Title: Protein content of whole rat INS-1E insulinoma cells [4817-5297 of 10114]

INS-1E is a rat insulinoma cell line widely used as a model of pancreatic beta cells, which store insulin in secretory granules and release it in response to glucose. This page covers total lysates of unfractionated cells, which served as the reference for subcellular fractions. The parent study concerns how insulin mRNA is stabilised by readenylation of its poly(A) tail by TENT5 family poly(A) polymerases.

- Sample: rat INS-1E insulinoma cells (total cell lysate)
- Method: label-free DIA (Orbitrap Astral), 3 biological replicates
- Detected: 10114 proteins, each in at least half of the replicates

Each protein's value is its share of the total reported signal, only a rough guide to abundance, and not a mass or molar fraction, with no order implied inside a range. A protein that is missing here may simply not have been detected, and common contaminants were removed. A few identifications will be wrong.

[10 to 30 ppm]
gene	protein
Aamp	Angio-associated, migratory cell protein
Aatf	Protein AATF
Abcb9	ABC-type oligopeptide transporter ABCB9
Abcg3l1	ATP-binding cassette, sub-family G (WHITE), member 3-like 1
Abitram	Protein Abitram
Ablim2	Actin binding LIM protein family, member 2
Actr6	Actin related protein 6
Acy1	N-acyl-aliphatic-L-amino acid amidohydrolase
Ada	Adenosine deaminase
Adam15	Disintegrin and metalloproteinase domain-containing protein 15
Adam22	ADAM metallopeptidase domain 22
Adcy6	Adenylate cyclase type 6
Adissp	Adipose-secreted signaling protein
Ag2	Uncharacterized protein C11orf96 homolog
Akap1	A-kinase anchoring protein 1
Akap8l	A-kinase anchoring protein 8 like
Aldh4a1	Multifunctional fusion protein
Alg1	Chitobiosyldiphosphodolichol beta-mannosyltransferase
Ap1s1	AP complex subunit sigma
Ap3m2	AP-3 complex subunit mu-2
Ap4e1	AP-4 complex subunit epsilon
App	Amyloid-beta precursor protein
Aptx	Aprataxin
Arhgap21	Rho GTPase activating protein 21
Arhgef17	Rho guanine nucleotide exchange factor 17
Arhgef5	Rho guanine nucleotide exchange factor 5
Arl10	ADP-ribosylation factor like GTPase 10
Arl2bp	ADP-ribosylation factor-like protein 2-binding protein
Armcx1	Armadillo repeat-containing X-linked protein 1
Asb6	Ankyrin repeat and SOCS box-containing 6
Atad2	ATPase family AAA domain-containing protein 2
Atg16l2	Protein Atg16l2
B3galt6	Hexosyltransferase
B4galt3	Beta-1,4-galactosyltransferase 3
Bace2	Beta-secretase 2
Basp1	Brain abundant, membrane attached signal protein 1
Bcap29	B-cell receptor-associated protein
Bcl7c	BAF chromatin remodeling complex subunit BCL7C
Bcs1l	Mitochondrial chaperone BCS1
Bet1l	Bet1 golgi vesicular membrane trafficking protein-like
Blm	DNA 3'-5' helicase
Bltp2	Ribosomal protein S6 kinase related
Bltp3a	Bridge-like lipid transfer protein family member 3A
Bod1l1	Biorientation of chromosomes in cell division 1-like 1
Bola1	BolA-like protein 1
Borcs5	BLOC-1-related complex subunit 5
Brap	BRCA1-associated protein
Brd7	Bromodomain containing 7
Brms1l	BRMS1 like transcriptional repressor
Brpf1	Bromodomain and PHD finger containing, 1
Bscl2	Seipin
C4h2orf42	RGD1306746 protein
C9h2orf49	Ashwin
Cacfd1	Calcium channel flower homolog
Cacul1	CDK2-associated and cullin domain-containing protein 1
Cadps2	Calcium dependent secretion activator 2
Card9	Caspase recruitment domain-containing protein 9
Carnmt1	Carnosine N-methyltransferase
Casd1	CAS1 domain containing 1
Casp2	Caspase-2
Cbr4	3-oxoacyl-[acyl-carrier-protein] reductase
Ccdc115	Vacuolar ATPase assembly protein VMA22
Ccdc90b	Coiled-coil domain-containing protein 90B, mitochondrial
Ccdc92	Coiled-coil domain containing 92
Ccnh	Cyclin-H
Cd1d	Antigen-presenting glycoprotein CD1d
Cd2bp2	CD2 antigen cytoplasmic tail-binding protein 2
Cd59b	CD59 glycoprotein
Cebpz	CCAAT/enhancer-binding protein zeta
Celf4	CUGBP Elav-like family member 4
Cenpu	Centromere protein U
Cfap53	Methyl-CpG binding domain protein 1
Chek2	Serine/threonine-protein kinase Chk2
Chst11	Carbohydrate sulfotransferase 11
Churc1	Protein Churchill
Ciao3	Cytosolic iron-sulfur assembly component 3
Cic	Protein capicua homolog
Clec16a	C-type lectin domain containing 16A
Clk3	dual-specificity kinase
Clmn	Calmin
Cmtm4	CKLF-like MARVEL transmembrane domain containing 4
Cnnm2	Metal transporter CNNM2
Cntnap4	Contactin associated protein family member 4
Cobll1	Cordon-bleu WH2 repeat protein-like 1
Col6a2	Collagen alpha-2(VI) chain
Commd4	COMM domain containing 4
Commd7	COMM domain containing 7
Coq4	Ubiquinone biosynthesis protein COQ4 homolog, mitochondrial
Coq9	Ubiquinone biosynthesis protein COQ9, mitochondrial
Coro2a	Coronin
Cox14	Cytochrome c oxidase assembly protein COX14
Cript	Cysteine-rich PDZ-binding protein
Crtc1	CREB-regulated transcription coactivator 1
Csnk1g3	Casein kinase I isoform gamma-3
Cstf2	Cleavage stimulation factor subunit 2
Cwc27	Spliceosome-associated protein CWC27 homolog
Cxadr	Coxsackievirus and adenovirus receptor homolog
Cyp2s1	Cytochrome P450
Dcakd	Dephospho-CoA kinase domain-containing protein
Dcun1d2	DCN1-like protein
Dda1	DET1- and DDB1-associated protein 1
Ddx55	ATP-dependent RNA helicase
Dgcr8	Microprocessor complex subunit DGCR8
Dhx40	Probable ATP-dependent RNA helicase DHX40
Diaph2	Diaphanous-related formin 2
Diaph3	Protein diaphanous homolog 3
Dmtn	Dematin actin binding protein
Dnaaf9	Dynein axonemal assembly factor 9
Dnal1	Dynein, axonemal, light chain 1
Dop1a	DOP1 leucine zipper like protein A
Dpcd	Protein DPCD
Dpy19l3	Dpy-19 like C-mannosyltransferase 3
Dusp23	Dual specificity protein phosphatase 23
Dvl3	Dishevelled segment polarity protein 3
Eef1akmt4	EEF1A lysine methyltransferase 4
Eloa	Elongin-A
Elp4	Elongator complex protein 4
Elp5	Elongator complex protein 5
Engase	mannosyl-glycoprotein endo-beta-N-acetylglucosaminidase
Epb41l1	Band 4.1-like protein 1
Ephb2	receptor protein-tyrosine kinase
Ephx2	Bifunctional epoxide hydrolase 2
Ercc4	DNA repair endonuclease XPF
Ercc6l	DNA excision repair protein ERCC-6-like
Evi5l	Ecotropic viral integration site 5-like
Exoc6	Exocyst complex component
Exosc1	Exosome complex component CSL4
Eya3	Eyes absent homolog
Fam111a	FAM111 trypsin like peptidase A
Fam133b	Protein FAM133B
Fam193b	Family with sequence similarity 193, member B
Fam76a	Family with sequence similarity 76, member A
Fancd2	Fanconi anemia group D2 protein homolog
Fbh1	DNA 3'-5' helicase
Fbxo38	F-box protein 38
Ffar1	Free fatty acid receptor 1
Fgd1	FYVE, RhoGEF and PH domain-containing protein 1
Fhl2	Four and a half LIM domains protein 2
Flna	Filamin A
Fnbp1	Formin-binding protein 1
Foxo3	Forkhead box O3
Fstl5	Follistatin-like 5
Fth1	Ferritin heavy chain
Ftsj1	Putative tRNA (cytidine(32)/guanosine(34)-2'-O)-methyltransferase
Ftsj3	pre-rRNA 2'-O-ribose RNA methyltransferase FTSJ3
Fv1	Friend virus susceptibility 1
Fyn	Tyrosine-protein kinase Fyn
Galt	Galactose-1-phosphate uridylyltransferase
Ganc	Glucosidase, alpha
Gar1	H/ACA ribonucleoprotein complex subunit 1
Gclc	Glutamate--cysteine ligase catalytic subunit
Gigyf1	GRB10 interacting GYF protein 1
Gins1	DNA replication complex GINS protein PSF1
Glipr2	Golgi-associated plant pathogenesis-related protein 1
Glmn	Glomulin, FKBP associated protein
Gmeb2	Glucocorticoid modulatory element-binding protein 2
Gmpr2	GMP reductase
Gna12	Guanine nucleotide-binding protein subunit alpha-12
Gng3	Guanine nucleotide-binding protein subunit gamma
Gnpat	Dihydroxyacetone phosphate acyltransferase
Gpam	Glycerol-3-phosphate acyltransferase 1, mitochondrial
Gpatch8	G patch domain containing 8
Gps2	G protein pathway suppressor 2
Grk3	G protein-coupled receptor kinase
Gtf2h3	General transcription factor IIH subunit 3
Gtf2ird1	General transcription factor II-I repeat domain-containing protein 1
Gulp1	PTB domain-containing engulfment adapter protein 1
Gxylt1	Glucoside xylosyltransferase 1
Hax1	HCLS1-associated protein X-1
Heatr1	HEAT repeat-containing protein 1
Heatr5a	HEAT repeat containing 5A
Heatr6	HEAT repeat-containing protein 6
Herpud1	Homocysteine inducible ER protein with ubiquitin like domain 1
Hikeshi	Protein Hikeshi
Hlcs	Holocarboxylase synthetase
Hltf	Helicase-like transcription factor
Homer2	Homer protein homolog 2
Hook2	Hook microtubule-tethering protein 2
Hspbap1	HSPB1-associated protein 1
Hypk	Huntingtin interacting protein K
Iba57	Iron-sulfur cluster assembly factor IBA57, mitochondrial
Idua	Alpha-L-iduronidase
Igtp	Interferon gamma induced GTPase
Il6st	Interleukin-6 receptor subunit beta
Impa2	Inositol monophosphatase 2
Ing4	Inhibitor of growth protein
Inpp5e	Phosphatidylinositol polyphosphate 5-phosphatase type IV
Ints12	Integrator complex subunit 12
Isy1	Pre-mRNA-splicing factor ISY1 homolog
Itgb5	Integrin beta
Itpkb	Inositol-trisphosphate 3-kinase B
Jade3	Jade family PHD finger 3
Jph4	AP-1 complex subunit gamma
Kalrn	Kalirin
Kank1	KN motif and ankyrin repeat domains 1
Kat6b	histone acetyltransferase
Kat8	Histone acetyltransferase KAT8
Katnal1	Katanin p60 ATPase-containing subunit A-like 1
Katnb1	Katanin p80 WD40 repeat-containing subunit B1
Kbtbd2	Kelch repeat and BTB domain containing 2
Kctd10	BTB/POZ domain-containing adapter for CUL3-mediated RhoA degradation protein 3
Kdsr	3-dehydrosphinganine reductase
Kiaa1549	KIAA1549 homolog
Kif15	Kinesin-like protein KIF15
Kif20a	Kinesin-like protein
Kif27	Kinesin-like protein KIF27
Klhdc10	Kelch domain-containing protein 10
Klhdc2	Kelch domain-containing protein 2
Kmt2b	Histone-lysine N-methyltransferase 2B
Knop1	Lysine-rich nucleolar protein 1
Kri1	Protein KRI1 homolog
Lamb1	Laminin subunit beta-1
Lats1	non-specific serine/threonine protein kinase
Ldlrap1	Low density lipoprotein receptor adapter protein 1
LOC102546572	Zinc finger protein 709-like
LOC120095871	Zinc finger protein 431-like
Lonp2	Lon protease homolog 2, peroxisomal
Lrrc42	Leucine-rich repeat-containing protein 42
Lrrfip1	LRR binding FLII interacting protein 1
Ltbp3	Latent transforming growth factor beta binding protein 3
Lyrm7	Complex III assembly factor LYRM7
Lyst	Lysosomal trafficking regulator
Mafg	Transcription factor MafG
Mak16	Protein MAK16 homolog
Man1b1	Endoplasmic reticulum mannosyl-oligosaccharide 1,2-alpha-mannosidase
Man2a2	Alpha-mannosidase
Map3k5	mitogen-activated protein kinase kinase kinase
Mapda	Adenosine deaminase-like
Mapk8ip3	Mitogen-activated protein kinase 8 interacting protein 3
Maz	MYC associated zinc finger protein
Mboat2	Membrane-bound glycerophospholipid O-acyltransferase 2
Mcrs1	Microspherule protein 1
Med18	Mediator of RNA polymerase II transcription subunit 18
Med20	Mediator of RNA polymerase II transcription subunit 20
Med26	Mediator of RNA polymerase II transcription subunit 26
Med6	Mediator of RNA polymerase II transcription subunit 6
Mest	Mesoderm-specific transcript homolog protein
Mettl14	N(6)-adenosine-methyltransferase non-catalytic subunit METTL14
Mettl2	tRNA N(3)-cytidine methyltransferase
Mgat1	Alpha-1,3-mannosyl-glycoprotein 2-beta-N-acetylglucosaminyltransferase
Mical3	F-actin monooxygenase
Mindy1	Ubiquitin carboxyl-terminal hydrolase MINDY-1
Mkln1	Muskelin
Mlycd	Malonyl-CoA decarboxylase, mitochondrial
Mms22l	Protein MMS22-like
Morc3	MORC family CW-type zinc finger 3
Mphosph10	U3 small nucleolar ribonucleoprotein protein MPP10
Mrpl30	Large ribosomal subunit protein uL30m
Mrpl52	Large ribosomal subunit protein mL52
Mrtfa	Myocardin related transcription factor A
Mtmr10	Myotubularin related protein 10
Mtpap	Mitochondrial poly(A) polymerase
Mtr	Methionine synthase
Mtss1	MTSS I-BAR domain containing 1
Mycbp	Myc binding protein
Myo19	Unconventional myosin-XIX
Myo6	Unconventional myosin-VI
Nav2	Neuron navigator 2
Nbn	Nibrin
Ndufaf6	NADH dehydrogenase (ubiquinone) complex I, assembly factor 6
Nepro	Nucleolus and neural progenitor protein
Neurl1	E3 ubiquitin-protein ligase NEURL1
Neurl4	Neuralized-like protein 4
Ngdn	Neuroguidin
Niban1	Protein Niban 1
Nifk	MKI67 FHA domain-interacting nucleolar phosphoprotein
Nipal3	NIPA-like domain containing 3
Nkap	NF-kappa-B-activating protein
Nkapd1	NKAP domain containing 1
Nktr	peptidylprolyl isomerase
Nkx2-2	NK2 homeobox 2
Nmi	N-myc (and STAT) interactor
Nol12	Nucleolar protein 12
Nop2	Nucleolar protein 1
Nprl2	NPR2-like, GATOR1 complex subunit
Nptxr	Neuronal pentraxin receptor
Nqo1	NAD(P)H dehydrogenase [quinone] 1
Nr2f6	Nuclear receptor subfamily 2 group F member 6
Nrbp2	Nuclear receptor-binding protein 2
Nrf1	Nuclear respiratory factor 1
Nrp1	Neuropilin-1
Nrxn1	Neurexin-1
Ns5atp4	LOC361985 protein
Nsd3	Nuclear receptor binding SET domain protein 3
Nudt1	Oxidized purine nucleoside triphosphate hydrolase
Nudt4	Diphosphoinositol polyphosphate phosphohydrolase 2
Numb	Protein numb homolog
Numbl	Numb-like protein
Ocln	Occludin
Ophn1	Oligophrenin-1
Orc2	Origin recognition complex subunit 2
Oxa1l	OXA1L, mitochondrial inner membrane protein
Pak3	Serine/threonine-protein kinase PAK 3
Palm	Paralemmin-1
Pank4	4'-phosphopantetheine phosphatase
Paox	Polyamine oxidase
Parp9	Poly (ADP-ribose) polymerase family, member 9
Pbk	PDZ binding kinase
Pcbd2	4a-hydroxytetrahydrobiopterin dehydratase
Pdcd2l	Programmed cell death 2-like
Pde6d	Retinal rod rhodopsin-sensitive cGMP 3',5'-cyclic phosphodiesterase subunit delta
Pea15	Astrocytic phosphoprotein PEA-15
Pecr	Peroxisomal trans-2-enoyl-CoA reductase
Pex1	Peroxisomal ATPase PEX1
Pex6	Peroxisomal ATPase PEX6
Pik3ap1	Phosphoinositide-3-kinase adaptor protein 1
Pik3r1	Phosphatidylinositol 3-kinase regulatory subunit alpha
Pkn1	Serine/threonine-protein kinase N1
Pkn2	Serine/threonine-protein kinase N2
Plekha5	Pleckstrin homology domain containing A5
Plk1	Serine/threonine-protein kinase PLK
Plxna1	Plexin-A1
Poli	DNA polymerase iota
Polr1a	DNA-directed RNA polymerase subunit
Polr1b	DNA-directed RNA polymerase subunit beta
Polr1d	DNA-directed RNA polymerases I and III subunit RPAC2
Polr2k	RNA polymerase II, I and III subunit K
Ppie	peptidylprolyl isomerase
Ppil3	Peptidyl-prolyl cis-trans isomerase-like 3
Ppp1r13b	Protein phosphatase 1, regulatory subunit 13B
Ppp2r3b	Protein phosphatase 2, regulatory subunit B'', beta
Ppp3cc	Serine/threonine-protein phosphatase
Pros1	Vitamin K-dependent protein S
Prpf18	Pre-mRNA-splicing factor 18
Prr14l	Proline rich 14-like
Prune2	Protein prune homolog 2
Psmb9	Proteasome subunit beta
Psmd10	26S proteasome non-ATPase regulatory subunit 10
Psme3ip1	Proteasome activator subunit 3 interacting protein 1
Pter	N-acetyltaurine hydrolase
Ptgfrn	Prostaglandin F2 receptor negative regulator
Ptgr2	Prostaglandin reductase 2
Ptpn4	Tyrosine-protein phosphatase non-receptor type
Ptpn9	Tyrosine-protein phosphatase non-receptor type 9
Ptprk	protein-tyrosine-phosphatase
Pus1	Pseudouridylate synthase 1 homolog
Pxmp4	Peroxisomal membrane protein 4
Q642A4	UPF0598 protein C8orf82 homolog
Qpct	Glutaminyl-peptide cyclotransferase
Qtrt2	Queuine tRNA-ribosyltransferase accessory subunit 2
Rab11fip1	Rab11 family-interacting protein 1
Rab28	Ras-related protein Rab-28
Rabep2	Rab GTPase-binding effector protein 2
Rabggta	Geranylgeranyl transferase type-2 subunit alpha
Raph1	Ras association (RalGDS/AF-6) and pleckstrin homology domains 1
Rassf8	Ras association domain family member 8
Rbm5	RNA-binding protein 5
Rfx6	DNA-binding protein RFX6
Rgs7	Regulator of G-protein signaling 7
Rhpn2	Rhophilin-2
Rida	2-iminobutanoate/2-iminopropanoate deaminase
Rig1	RNA helicase
Rint1	RAD50-interacting protein 1
Riok3	Serine/threonine-protein kinase RIO3
Ripor2	Rho family-interacting cell polarization regulator 2
Rlig1	RNA ligase 1
Rmc1	Regulator of MON1-CCZ1
Rmnd1	Required for meiotic nuclear division 1 homolog
Rnf121	Ring finger protein 121
Rnf220	E3 ubiquitin-protein ligase RNF220
Robo2	Roundabout guidance receptor 2
Rp2	Protein XRP2
Rpap1	RNA polymerase II-associated protein 1
Rsrc1	Serine/Arginine-related protein 53
Scrn1	Secernin-1
Scrn3	Secernin 3
Selenok	Selenoprotein K
Setd1b	[histone H3]-lysine(4) N-methyltransferase
Setd7	Histone-lysine N-methyltransferase SETD7
Sfswap	Splicing factor, suppressor of white-apricot homolog
Sgsm3	Small G protein signaling modulator 3
Sh3pxd2a	SH3 and PX domains 2A
Shc2	SHC-transforming protein 2
Siae	Sialate O-acetylesterase
Sipa1l2	Signal-induced proliferation-associated 1 like 2
Sirt1	NAD-dependent protein deacetylase sirtuin-1
Slbp	Histone RNA hairpin-binding protein
Slc12a2	Solute carrier family 12 member 2
Slc25a17	Peroxisomal membrane protein PMP34
Slc25a2	Transcription initiation factor TFIID subunit 7
Slc25a46	Mitochondrial outer membrane protein SLC25A46
Slc30a6	Zinc transporter 6
Slc35a1	Solute carrier family 35 member A1
Slc35c1	Solute carrier family 35 member C1
Slc39a10	Solute carrier family 39 member 10
Slc39a6	Zinc transporter ZIP6
Slc41a3	Solute carrier family 41 member
Slc9a1	Sodium/hydrogen exchanger 1
Slc9a6	Sodium/hydrogen exchanger 6
Slc9a7	Sodium/hydrogen exchanger
Slc9a8	Sodium/hydrogen exchanger
Slmap	Sarcolemma associated protein
Slu7	Pre-mRNA-splicing factor SLU7
Smcr8	SMCR8-C9orf72 complex subunit
Smim26	Small integral membrane protein 26
Smyd2	N-lysine methyltransferase SMYD2
Snrnp35	U11/U12 small nuclear ribonucleoprotein 35 kDa protein
Snx25	Sorting nexin 25
Snx29	Sorting nexin 29
Srebf2	Sterol regulatory element-binding protein 2
Ssh3	Protein phosphatase Slingshot homolog 3
St3gal3	CMP-N-acetylneuraminate-beta-1,4-galactoside alpha-2,3-sialyltransferase
Stat5b	Signal transducer and activator of transcription
Stk10	non-specific serine/threonine protein kinase
Stx2	Syntaxin-2
Supt7l	STAGA complex 65 subunit gamma
Tacc2	Transforming, acidic coiled-coil containing protein 2
Tacc3	Transforming, acidic coiled-coil containing protein 3
Tbc1d10b	TBC1 domain family, member 10b
Tbc1d22b	TBC domain-containing protein
Tcp11l1	T-complex 11 like 1
Tenm2	Teneurin transmembrane protein 2
Tex2	Testis expressed 2
Tex264	Testis expressed 264
Tfdp1	Transcription factor
Thoc7	THO complex subunit 7
Timm13	Mitochondrial import inner membrane translocase subunit Tim13
Tlcd3a	TLC domain containing 3A
Tmbim6	Bax inhibitor 1
Tmed1	Transmembrane emp24 domain-containing protein 1
Tmem147	BOS complex subunit TMEM147
Tmem160	Transmembrane protein 160
Tmem168	Transmembrane protein 168
Tmem184a	Transmembrane protein 184A
Tmem186	Transmembrane protein 186
Tmem208	Transmembrane protein 208
Tmem41a	Transmembrane protein 41a
Toe1	Target of EGR1 protein 1
Tpm1	Tropomyosin alpha-1 chain
Tpx2	TPX2, microtubule nucleation factor
Traf2	TNF receptor-associated factor
Trim27	RING-type E3 ubiquitin transferase
Trim32	E3 ubiquitin-protein ligase TRIM32
Trim37	Tripartite motif-containing 37
Trim72	Tripartite motif-containing protein 72
Trip4	Thyroid hormone receptor interactor 4
Triqk	Triple QxxK/R motif-containing protein
Trmt1l	tRNA (guanine(27)-N(2))-dimethyltransferase
Trmt2a	tRNA (uracil-5-)-methyltransferase homolog A
Tstd3	Thiosulfate sulfurtransferase like domain containing 3
Ttc17	Tetratricopeptide repeat protein 17
Twnk	Twinkle mtDNA helicase
Tyw1	tRNA 4-demethylwyosine synthase (AdoMet-dependent)
Uap1	UDP-N-acetylglucosamine pyrophosphorylase 1
Ubap1	Ubiquitin-associated protein 1
Ube2a	Ubiquitin-conjugating enzyme E2A
Ube2b	Ubiquitin-conjugating enzyme E2 B
Ube2j1	Ubiquitin-conjugating enzyme E2, J1
Ube2s	Ubiquitin-conjugating enzyme E2 S
Ubqln4	Ubiquilin-4
Ubxn6	UBX domain protein 6
Unc5c	Netrin receptor UNC5C
Upf3b	UPF3B, regulator of nonsense mediated mRNA decay
Urb1	URB1 ribosome biogenesis homolog
Usp16	Ubiquitin carboxyl-terminal hydrolase 16
Usp30	Ubiquitin carboxyl-terminal hydrolase 30
Utp3	Something about silencing protein 10
Vangl2	Vang-like protein 2
Vars2	Valine--tRNA ligase, mitochondrial
Vav2	Vav guanine nucleotide exchange factor 2
Virma	Vir like m6A methyltransferase associated
Vps13d	Vacuolar protein sorting 13 homolog D
Vps37c	VPS37C subunit of ESCRT-I
Vps39	VPS39 subunit of HOPS complex
Vwa5a	von Willebrand factor A domain-containing protein 5A
Wdr20	WD repeat domain 20
Wdr45	WD repeat domain phosphoinositide-interacting protein 4
Wdr6	tRNA (34-2'-O)-methyltransferase regulator WDR6
Wdr70	WD repeat-containing protein 70
Wdr81	WD repeat-containing protein 81
Wrn	DNA 3'-5' helicase
Xpo6	Exportin 6
Yaf2	YY1 associated factor 2
Zc3h14	Zinc finger CCCH domain-containing protein 14
Zc3hc1	Zc3hc1 protein
Zcrb1	Zinc finger CCHC-type and RNA-binding motif-containing protein 1
Zer1	Zyg-11 related, cell cycle regulator
Zfp53	Zinc finger protein 53
Zfp768	Zinc finger protein 768
Zfyve16	Zinc finger FYVE domain-containing protein 16
Zhx2	Zinc fingers and homeoboxes protein 2